# BT_2976, Peptidyl-prolyl cis-trans isomerase, Bacteroides thetaiotaomicron

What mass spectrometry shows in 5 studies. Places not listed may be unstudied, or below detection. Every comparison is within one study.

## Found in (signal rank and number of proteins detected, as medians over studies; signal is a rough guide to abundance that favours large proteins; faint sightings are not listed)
* cultured cells (Bacteroides thetaiotaomicron with Agathobacter rectalis): rank 300 of 2000 (1 study)
* cultured cells: rank 390 of 1900 (4 studies, 250 to 460)

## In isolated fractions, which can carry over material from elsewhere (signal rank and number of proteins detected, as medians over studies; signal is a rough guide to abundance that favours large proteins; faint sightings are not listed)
* cultured cells, membranes: rank 470 of 3200 (1 study)